Title: Anaerobiosis-Related protein 1 (ANR1), Chlamydomonas reinhardtii

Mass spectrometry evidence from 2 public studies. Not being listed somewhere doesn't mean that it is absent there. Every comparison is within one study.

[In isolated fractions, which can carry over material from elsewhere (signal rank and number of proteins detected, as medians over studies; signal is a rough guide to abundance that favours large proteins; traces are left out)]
* chloroplasts, thylakoid membranes  no. 51 of 380 (1 study)
* chloroplasts, low-density membrane  no. 45 of 210 (1 study)

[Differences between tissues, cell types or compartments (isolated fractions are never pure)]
* low-density membrane vs thylakoid membrane, in chloroplast membrane fractions from Chlamydomonas reinhardtii cells: 4.2-fold lower (n=2)

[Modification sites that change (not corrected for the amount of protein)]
* T171 phosphorylation (CHLRE_03g164000v5): high light for 24 h vs normal light, in Chlamydomonas reinhardtii cells grown photoautotrophically in TP medium (strains CC-124, CC-125 and CC-4375 IFT46::YFP): 2-fold higher (n=12)